**ATP2C1 (Calcium-transporting ATPase) in Gallus gallus [A0A1D5PNK7]**

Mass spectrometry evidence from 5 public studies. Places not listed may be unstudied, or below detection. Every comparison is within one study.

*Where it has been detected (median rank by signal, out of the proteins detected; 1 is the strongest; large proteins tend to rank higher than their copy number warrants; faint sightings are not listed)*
* brain; no. 2700 of 6300 (1 study)
* bursa of Fabricius (Gallus gallus with Reticuloendotheliosis virus); no. 3400 of 5600 (1 study)
* midbrain; no. 3900 of 5800 (1 study)
* DT40 cells; no. 4200 of 6100 (1 study)

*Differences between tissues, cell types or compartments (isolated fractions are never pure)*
* Gallus gallus embryo cells | migrasomes (collagen) vs cell body | 2-fold higher (n=3)